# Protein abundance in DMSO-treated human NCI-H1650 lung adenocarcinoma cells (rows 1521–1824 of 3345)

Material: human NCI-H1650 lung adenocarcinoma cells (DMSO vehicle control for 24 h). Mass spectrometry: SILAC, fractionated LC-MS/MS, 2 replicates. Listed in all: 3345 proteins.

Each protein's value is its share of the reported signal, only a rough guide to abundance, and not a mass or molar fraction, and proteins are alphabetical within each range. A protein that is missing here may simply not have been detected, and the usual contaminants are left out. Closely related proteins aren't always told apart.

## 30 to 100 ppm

| Gene | Accession | Protein name |
| --- | --- | --- |
| AAR2 | Q9Y312 | Protein AAR2 homolog |
| ABCC1 | P33527 | Multidrug resistance-associated protein 1 |
| ACTBL2 | Q562R1 | Beta-actin-like protein 2 |
| AHNAK2 | Q8IVF2 | Protein AHNAK2 |
| AKAP12 | Q02952 | A-kinase anchor protein 12 |
| AKT1 | P31749 | RAC-alpha serine/threonine-protein kinase |
| ANKFY1 | Q9P2R3 | Rabankyrin-5 |
| AQR | O60306 | RNA helicase aquarius |
| ARHGAP17 | Q68EM7 | Rho GTPase-activating protein 17 |
| ARHGDIB | P52566 | Rho GDP-dissociation inhibitor 2 |
| ARHGEF1 | Q92888 | Rho guanine nucleotide exchange factor 1 |
| ARL1 | P40616 | ADP-ribosylation factor-like protein 1 |
| ARL6IP5 | O75915 | PRA1 family protein 3 |
| ATP6V1C1 | P21283 | V-type proton ATPase subunit C 1 |
| ATP6V1E1 | P36543 | V-type proton ATPase subunit E 1 |
| CAT | P04040 | Catalase |
| CCAR1 | Q8IX12 | Cell division cycle and apoptosis regulator protein 1 |
| CHTOP | Q9Y3Y2 | Chromatin target of PRMT1 protein |
| CMBL | Q96DG6 | Carboxymethylenebutenolidase homolog |
| COPS7A | Q9UBW8 | COP9 signalosome complex subunit 7a |
| CPSF7 | Q8N684 | Cleavage and polyadenylation specificity factor subunit 7 |
| CTNNBL1 | Q8WYA6 | Beta-catenin-like protein 1 |
| CTSZ | Q9UBR2 | Cathepsin Z |
| CUL2 | Q13617 | Cullin-2 |
| CUL4B | Q13620 | Cullin-4B |
| CZIB | Q9NWV4 | CXXC motif containing zinc binding protein |
| DDX56 | Q9NY93 | Probable ATP-dependent RNA helicase DDX56 |
| DNAJA3 | Q96EY1 | DnaJ homolog subfamily A member 3, mitochondrial |
| DNAJC3 | Q13217 | DnaJ homolog subfamily C member 3 |
| DSP | P15924 | Desmoplakin |
| DUSP3 | P51452 | Dual specificity protein phosphatase 3 |
| DYNC1LI2 | O43237 | Cytoplasmic dynein 1 light intermediate chain 2 |
| ECE1 | P42892 | Endothelin-converting enzyme 1 |
| EMD | P50402 | Emerin |
| EPCAM | P16422 | Epithelial cell adhesion molecule |
| EXOSC4 | Q9NPD3 | Exosome complex component RRP41 |
| F11R | Q9Y624 | Junctional adhesion molecule A |
| FAHD2A/FAHD2B | Q96GK7 | Oxaloacetate tautomerase FAHD2A, mitochondrial |
| FAM136A | Q96C01 | Protein FAM136A |
| FARP1 | Q9Y4F1 | FERM, ARHGEF and pleckstrin domain-containing protein 1 |
| FNDC3B | Q53EP0 | Fibronectin type III domain-containing protein 3B |
| GCLM | P48507 | Glutamate--cysteine ligase regulatory subunit |
| GFUS | Q13630 | GDP-L-fucose synthase |
| GLIPR2 | Q9H4G4 | Golgi-associated plant pathogenesis-related protein 1 |
| GMFB | P60983 | Glia maturation factor beta |
| GNAI1 | P63096 | Guanine nucleotide-binding protein G(i) subunit alpha-1 |
| GNL3 | Q9BVP2 | Guanine nucleotide-binding protein-like 3 |
| GNS | P15586 | N-acetylglucosamine-6-sulfatase |
| GRB10 | Q13322 | Growth factor receptor-bound protein 10 |
| GRB2 | P62993 | Growth factor receptor-bound protein 2 |
| GYG1 | P46976 | Glycogenin-1 |
| HEXIM1 | O94992 | Protein HEXIM1 |
| HSDL2 | Q6YN16 | Hydroxysteroid dehydrogenase-like protein 2 |
| IARS2 | Q9NSE4 | Isoleucine--tRNA ligase, mitochondrial |
| IK | Q13123 | Protein Red |
| ILVBL | A1L0T0 | 2-hydroxyacyl-CoA lyase 2 |
| IPO4 | Q8TEX9 | Importin-4 |
| KRR1 | Q13601 | KRR1 small subunit processome component homolog |
| LAMP1 | P11279 | Lysosome-associated membrane glycoprotein 1 |
| LANCL2 | Q9NS86 | LanC-like protein 2 |
| LIG1 | P18858 | DNA ligase 1 |
| LSM4 | Q9Y4Z0 | U6 snRNA-associated Sm-like protein LSm4 |
| LUZP1 | Q86V48 | Leucine zipper protein 1 |
| M6PR | P20645 | Cation-dependent mannose-6-phosphate receptor |
| MACF1 | Q9UPN3 | Microtubule-actin cross-linking factor 1, isoforms 1/2/3/4/5 |
| MAN2A1 | Q16706 | Alpha-mannosidase 2 |
| MAP1LC3A | Q9H492 | Microtubule-associated protein 1 light chain 3 alpha |
| MBOAT7 | Q96N66 | Membrane-bound acylglycerophosphatidylinositol O-acyltransferase MBOAT7 |
| MKI67 | P46013 | Proliferation marker protein Ki-67 |
| MSH2 | P43246 | DNA mismatch repair protein Msh2 |
| MTDH | Q86UE4 | Protein LYRIC |
| MTX2 | O75431 | Metaxin-2 |
| NAP1L4 | Q99733 | Nucleosome assembly protein 1-like 4 |
| NDUFS3 | O75489 | NADH dehydrogenase [ubiquinone] iron-sulfur protein 3, mitochondrial |
| NDUFV1 | P49821 | NADH dehydrogenase [ubiquinone] flavoprotein 1, mitochondrial |
| NEK9 | Q8TD19 | Serine/threonine-protein kinase Nek9 |
| NHERF1 | O14745 | Na(+)/H(+) exchange regulatory cofactor NHE-RF1 |
| NHP2 | Q9NX24 | H/ACA ribonucleoprotein complex subunit 2 |
| NPC1 | O15118 | NPC intracellular cholesterol transporter 1 |
| NT5C2 | P49902 | Cytosolic purine 5'-nucleotidase |
| NUDCD2 | Q8WVJ2 | NudC domain-containing protein 2 |
| OCIAD1 | Q9NX40 | OCIA domain-containing protein 1 |
| OGA | O60502 | Protein O-GlcNAcase |
| OGT | O15294 | UDP-N-acetylglucosamine--peptide N-acetylglucosaminyltransferase 110 kDa subunit |
| OXSR1 | O95747 | Serine/threonine-protein kinase OSR1 |
| PEPD | P12955 | Xaa-Pro dipeptidase |
| PFKM | P08237 | ATP-dependent 6-phosphofructokinase, muscle type |
| PGAM5 | Q96HS1 | Serine/threonine-protein phosphatase PGAM5, mitochondrial |
| PLCG1 | P19174 | 1-phosphatidylinositol 4,5-bisphosphate phosphodiesterase gamma-1 |
| PLRG1 | O43660 | Pleiotropic regulator 1 |
| PLSCR3 | Q9NRY6 | Phospholipid scramblase 3 |
| PMM2 | O15305 | Phosphomannomutase 2 |
| POLDIP3 | Q9BY77 | Polymerase delta-interacting protein 3 |
| POLE3 | Q9NRF9 | DNA polymerase epsilon subunit 3 |
| PPFIBP1 | Q86W92 | Liprin-beta-1 |
| PPM1F | P49593 | Protein phosphatase 1F |
| PPP1R13L | Q8WUF5 | RelA-associated inhibitor |
| PPP4R2 | Q9NY27 | Serine/threonine-protein phosphatase 4 regulatory subunit 2 |
| PPT1 | P50897 | Palmitoyl-protein thioesterase 1 |
| PRKAR2B | P31323 | cAMP-dependent protein kinase type II-beta regulatory subunit |
| PRKRA | O75569 | Interferon-inducible double-stranded RNA-dependent protein kinase activator A |
| PRPF3 | O43395 | U4/U6 small nuclear ribonucleoprotein Prp3 |
| PRPSAP1 | Q14558 | Phosphoribosyl pyrophosphate synthase-associated protein 1 |
| PRRC2C | Q9Y520 | Protein PRRC2C |
| PURB | Q96QR8 | Transcriptional regulator protein Pur-beta |
| RAB8A | P61006 | Ras-related protein Rab-8A |
| RABGAP1 | Q9Y3P9 | Rab GTPase-activating protein 1 |
| RACGAP1 | Q9H0H5 | Rac GTPase-activating protein 1 |
| RBMS1 | P29558 | RNA-binding motif, single-stranded-interacting protein 1 |
| REEP5 | Q00765 | Receptor expression-enhancing protein 5 |
| RFC3 | P40938 | Replication factor C subunit 3 |
| RHEB | Q15382 | GTP-binding protein Rheb |
| RNF2 | Q99496 | E3 ubiquitin-protein ligase RING2 |
| RO60 | P10155 | RNA-binding protein RO60 |
| RPA3 | P35244 | Replication protein A 14 kDa subunit |
| RPE | Q96AT9 | Ribulose-phosphate 3-epimerase |
| RRP12 | Q5JTH9 | RRP12-like protein |
| SACM1L | Q9NTJ5 | Phosphatidylinositol-3-phosphatase SAC1 |
| SART1 | O43290 | U4/U6.U5 tri-snRNP-associated protein 1 |
| SART3 | Q15020 | Spliceosome associated factor 3, U4/U6 recycling protein |
| SCAMP1 | O15126 | Secretory carrier-associated membrane protein 1 |
| SCCPDH | Q8NBX0 | Saccharopine dehydrogenase-like oxidoreductase |
| SCFD1 | Q8WVM8 | Sec1 family domain-containing protein 1 |
| SCO1 | O75880 | Protein SCO1 homolog, mitochondrial |
| SDC4 | P31431 | Syndecan-4 |
| SEC23IP | Q9Y6Y8 | SEC23-interacting protein |
| SEPTIN10 | Q9P0V9 | Septin-10 |
| SH3KBP1 | Q96B97 | SH3 domain-containing kinase-binding protein 1 |
| SMARCA4 | P51532 | SWI/SNF-related matrix-associated actin-dependent regulator of chromatin subfamily A member 4 |
| SON | P18583 | Protein SON |
| SORD | Q00796 | Sorbitol dehydrogenase |
| SRRM1 | Q8IYB3 | Serine/arginine repetitive matrix protein 1 |
| STK24 | Q9Y6E0 | Serine/threonine-protein kinase 24 |
| SYNM | O15061 | Synemin |
| TBC1D15 | Q8TC07 | TBC1 domain family member 15 |
| TBCE | Q15813 | Tubulin-specific chaperone E |
| THOC2 | Q8NI27 | THO complex subunit 2 |
| TMX3 | Q96JJ7 | Protein disulfide-isomerase TMX3 |
| TOP2B | Q02880 | DNA topoisomerase 2-beta |
| TP53I3 | Q53FA7 | Quinone oxidoreductase PIG3 |
| TPD52 | P55327 | Tumor protein D52 |
| TSR1 | Q2NL82 | Pre-rRNA-processing protein TSR1 homolog |
| TUBA4A | P68366 | Tubulin alpha-4A chain |
| UBE2H | P62256 | Ubiquitin-conjugating enzyme E2 H |
| UCK2 | Q9BZX2 | Uridine-cytidine kinase 2 |
| UQCC2 | Q9BRT2 | Ubiquinol-cytochrome c reductase complex assembly factor 2 |
| WDR82 | Q6UXN9 | WD repeat-containing protein 82 |
| YTHDF3 | Q7Z739 | YTH domain-containing family protein 3 |
| ZMPSTE24 | O75844 | CAAX prenyl protease 1 homolog |
| ZNF326 | Q5BKZ1 | DBIRD complex subunit ZNF326 |
| ZPR1 | O75312 | Zinc finger protein ZPR1 |

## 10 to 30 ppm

| Symbol | Accession | Description |
| --- | --- | --- |
| AASDHPPT | Q9NRN7 | L-aminoadipate-semialdehyde dehydrogenase-phosphopantetheinyl transferase |
| ACADS | P16219 | Short-chain specific acyl-CoA dehydrogenase, mitochondrial |
| ADPGK | Q9BRR6 | ADP-dependent glucokinase |
| AGO2 | Q9UKV8 | Protein argonaute-2 |
| ALCAM | Q13740 | CD166 antigen |
| ALDH1B1 | P30837 | Aldehyde dehydrogenase X, mitochondrial |
| ANXA8 | P13928 | Annexin A8 |
| ARFIP1 | P53367 | Arfaptin-1 |
| ATP5PF | P18859 | ATP synthase peripheral stalk subunit F6, mitochondrial |
| BAIAP2 | Q9UQB8 | BAR/IMD domain-containing adapter protein 2 |
| BAIAP2L1 | Q9UHR4 | BAR/IMD domain-containing adapter protein 2-like 1 |
| BRD4 | O60885 | Bromodomain-containing protein 4 |
| BRK1 | Q8WUW1 | Protein BRICK1 |
| CBFB | Q13951 | Core-binding factor subunit beta |
| CCN2 | P29279 | CCN family member 2 |
| CD109 | Q6YHK3 | CD109 antigen |
| CDK2 | P24941 | Cyclin-dependent kinase 2 |
| CIAPIN1 | Q6FI81 | Anamorsin |
| CLASP1 | Q7Z460 | CLIP-associating protein 1 |
| CLNS1A | P54105 | Methylosome subunit pICln |
| COPS5 | Q92905 | COP9 signalosome complex subunit 5 |
| CSNK1A1 | P48729 | Casein kinase I isoform alpha |
| DCAKD | Q8WVC6 | Dephospho-CoA kinase domain-containing protein |
| DCTD | P32321 | Deoxycytidylate deaminase |
| DDRGK1 | Q96HY6 | DDRGK domain-containing protein 1 |
| DECR1 | Q16698 | 2,4-dienoyl-CoA reductase [(3E)-enoyl-CoA-producing], mitochondrial |
| DENR | O43583 | Density-regulated protein |
| DERL1 | Q9BUN8 | Derlin-1 |
| DNAJB4 | Q9UDY4 | DnaJ homolog subfamily B member 4 |
| DPF2 | Q92785 | Zinc finger protein ubi-d4 |
| DPM1 | O60762 | Dolichol-phosphate mannosyltransferase subunit 1 |
| EEA1 | Q15075 | Early endosome antigen 1 |
| EIF2B3 | Q9NR50 | Translation initiation factor eIF2B subunit gamma |
| ENG | P17813 | Endoglin |
| EXOSC1 | Q9Y3B2 | Exosome complex component CSL4 |
| FAR1 | Q8WVX9 | Fatty acyl-CoA reductase 1 |
| FKBP10 | Q96AY3 | Peptidyl-prolyl cis-trans isomerase FKBP10 |
| FKBP15 | Q5T1M5 | FK506-binding protein 15 |
| FLOT1 | O75955 | Flotillin-1 |
| FTSJ3 | Q8IY81 | pre-rRNA 2'-O-ribose RNA methyltransferase FTSJ3 |
| FXR2 | P51116 | RNA-binding protein FXR2 |
| GALK1 | P51570 | Galactokinase |
| GAPVD1 | Q14C86 | GTPase-activating protein and VPS9 domain-containing protein 1 |
| GAR1 | Q9NY12 | H/ACA ribonucleoprotein complex subunit 1 |
| GATAD2B | Q8WXI9 | Transcriptional repressor p66-beta |
| GATD3 | P0DPI2 | Glutamine amidotransferase-like class 1 domain-containing protein 3, mitochondrial |
| GBE1 | Q04446 | 1,4-alpha-glucan-branching enzyme |
| GCSH | P23434 | Glycine cleavage system H protein, mitochondrial |
| GDA | Q9Y2T3 | Guanine deaminase |
| GGCT | O75223 | Gamma-glutamylcyclotransferase |
| GNL3L | Q9NVN8 | Guanine nucleotide-binding protein-like 3-like protein |
| GOLT1B | Q9Y3E0 | Vesicle transport protein GOT1B |
| GRSF1 | Q12849 | G-rich sequence factor 1 |
| GTF3C4 | Q9UKN8 | General transcription factor 3C polypeptide 4 |
| H1-0 | P07305 | Histone H1.0 |
| H1-10 | Q92522 | Histone H1.10 |
| HS2ST1 | Q7LGA3 | Heparan sulfate 2-O-sulfotransferase 1 |
| HSPA1L | P34931 | Heat shock 70 kDa protein 1-like |
| IMP4 | Q96G21 | U3 small nucleolar ribonucleoprotein protein IMP4 |
| ITGA5 | P08648 | Integrin alpha-5 |
| KDM1A | O60341 | Lysine-specific histone demethylase 1A |
| LAMTOR1 | Q6IAA8 | Ragulator complex protein LAMTOR1 |
| LARP4 | Q71RC2 | La-related protein 4 |
| LRPAP1 | P30533 | Alpha-2-macroglobulin receptor-associated protein |
| LRRFIP1 | Q32MZ4 | Leucine-rich repeat flightless-interacting protein 1 |
| LYPLA2 | O95372 | Acyl-protein thioesterase 2 |
| LZIC | Q8WZA0 | Protein LZIC |
| MAGED2 | Q9UNF1 | Melanoma-associated antigen D2 |
| MAGT1 | Q9H0U3 | Dolichyl-diphosphooligosaccharide--protein glycosyltransferase subunit MAGT1 |
| MAPK14 | Q16539 | Mitogen-activated protein kinase 14 |
| MCCC2 | Q9HCC0 | Methylcrotonoyl-CoA carboxylase beta chain, mitochondrial |
| MOB4 | Q9Y3A3 | MOB-like protein phocein |
| MOGS | Q13724 | Mannosyl-oligosaccharide glucosidase |
| NCAPG | Q9BPX3 | Condensin complex subunit 3 |
| NCLN | Q969V3 | BOS complex subunit NCLN |
| NENF | Q9UMX5 | Neudesin |
| NFKB2 | Q00653 | Nuclear factor NF-kappa-B p100 subunit |
| NOB1 | Q9ULX3 | RNA-binding protein NOB1 |
| NOL6 | Q9H6R4 | Nucleolar protein 6 |
| NPTN | Q9Y639 | Neuroplastin |
| NUDT5 | Q9UKK9 | ADP-sugar pyrophosphatase |
| NUFIP2 | Q7Z417 | FMR1-interacting protein NUFIP2 |
| NUP62 | P37198 | Nuclear pore glycoprotein p62 |
| NXF1 | Q9UBU9 | Nuclear RNA export factor 1 |
| P3H2 | Q8IVL5 | Prolyl 3-hydroxylase 2 |
| PCK2 | Q16822 | Phosphoenolpyruvate carboxykinase [GTP], mitochondrial |
| PGP | A6NDG6 | Glycerol-3-phosphate phosphatase |
| PITPNA | Q00169 | Phosphatidylinositol transfer protein alpha isoform |
| PITRM1 | Q5JRX3 | Presequence protease, mitochondrial |
| POLR2E | P19388 | DNA-directed RNA polymerases I, II, and III subunit RPABC1 |
| PPIC | P45877 | Peptidyl-prolyl cis-trans isomerase C |
| PPIF | P30405 | Peptidyl-prolyl cis-trans isomerase F, mitochondrial |
| PPIG | Q13427 | Peptidyl-prolyl cis-trans isomerase G |
| PPIH | O43447 | Peptidyl-prolyl cis-trans isomerase H |
| PPIL4 | Q8WUA2 | Peptidyl-prolyl cis-trans isomerase-like 4 |
| PQBP1 | O60828 | Polyglutamine-binding protein 1 |
| PRDX2 | P32119 | Peroxiredoxin-2 |
| PRKCI | P41743 | Protein kinase C iota type |
| PRNP | P04156 | Major prion protein |
| PSMB7 | Q99436 | Proteasome subunit beta type-7 |
| PSMD10 | O75832 | 26S proteasome non-ATPase regulatory subunit 10 |
| PSMD9 | O00233 | 26S proteasome non-ATPase regulatory subunit 9 |
| PTRH2 | Q9Y3E5 | Peptidyl-tRNA hydrolase 2, mitochondrial |
| PUM3 | Q15397 | Pumilio homolog 3 |
| PVR | P15151 | Poliovirus receptor |
| QSOX1 | O00391 | Sulfhydryl oxidase 1 |
| RAD21 | O60216 | Double-strand-break repair protein rad21 homolog |
| RAD50 | Q92878 | DNA repair protein RAD50 |
| RBFOX2 | O43251 | RNA binding protein fox-1 homolog 2 |
| RBPJ | Q06330 | Recombining binding protein suppressor of hairless |
| RER1 | O15258 | Protein RER1 |
| RFC4 | P35249 | Replication factor C subunit 4 |
| ROMO1 | P60602 | Reactive oxygen species modulator 1 |
| RRP9 | O43818 | U3 small nucleolar RNA-interacting protein 2 |
| RTF2 | Q9BY42 | Replication termination factor 2 |
| S100A9 | P06702 | Protein S100-A9 |
| SAFB | Q15424 | Scaffold attachment factor B1 |
| SEH1L | Q96EE3 | Nucleoporin SEH1 |
| SEPTIN8 | Q92599 | Septin-8 |
| SF3B4 | Q15427 | Splicing factor 3B subunit 4 |
| SFXN3 | Q9BWM7 | Sideroflexin-3 |
| SLC25A13 | Q9UJS0 | Electrogenic aspartate/glutamate antiporter SLC25A13, mitochondrial |
| SNAP23 | O00161 | Synaptosomal-associated protein 23 |
| SNX1 | Q13596 | Sorting nexin-1 |
| SNX8 | Q9Y5X2 | Sorting nexin-8 |
| SNX9 | Q9Y5X1 | Sorting nexin-9 |
| SPCS2 | Q15005 | Signal peptidase complex subunit 2 |
| STAM | Q92783 | Signal transducing adapter molecule 1 |
| STARD9 | Q9P2P6 | StAR-related lipid transfer protein 9 |
| STRN | O43815 | Striatin |
| STUB1 | Q9UNE7 | E3 ubiquitin-protein ligase CHIP |
| TBL2 | Q9Y4P3 | Transducin beta-like protein 2 |
| TIMM44 | O43615 | Mitochondrial import inner membrane translocase subunit TIM44 |
| TMED2 | Q15363 | Transmembrane emp24 domain-containing protein 2 |
| TMEM165 | Q9HC07 | Putative divalent cation/proton antiporter TMEM165 |
| TNPO2 | O14787 | Transportin-2 |
| TOMM34 | Q15785 | Mitochondrial import receptor subunit TOM34 |
| TRIM25 | Q14258 | E3 ubiquitin/ISG15 ligase TRIM25 |
| TRIM47 | Q96LD4 | E3 ubiquitin-protein ligase TRIM47 |
| TRIP12 | Q14669 | E3 ubiquitin-protein ligase TRIP12 |
| TRMT6 | Q9UJA5 | tRNA (adenine(58)-N(1))-methyltransferase non-catalytic subunit TRM6 |
| TRNT1 | Q96Q11 | CCA tRNA nucleotidyltransferase 1, mitochondrial |
| TXNDC9 | O14530 | Thioredoxin domain-containing protein 9 |
| UBA5 | Q9GZZ9 | Ubiquitin-like modifier-activating enzyme 5 |
| UBAP2 | Q5T6F2 | Ubiquitin-associated protein 2 |
| UBE2G2 | P60604 | Ubiquitin-conjugating enzyme E2 G2 |
| UBLCP1 | Q8WVY7 | Ubiquitin-like domain-containing CTD phosphatase 1 |
| UCHL5 | Q9Y5K5 | Ubiquitin carboxyl-terminal hydrolase isozyme L5 |
| UNC13D | Q70J99 | Protein unc-13 homolog D |
| UQCRQ | O14949 | Cytochrome b-c1 complex subunit 8 |
| VAMP8 | Q9BV40 | Vesicle-associated membrane protein 8 |
| XPO7 | Q9UIA9 | Exportin-7 |
| XRCC1 | P18887 | DNA repair protein XRCC1 |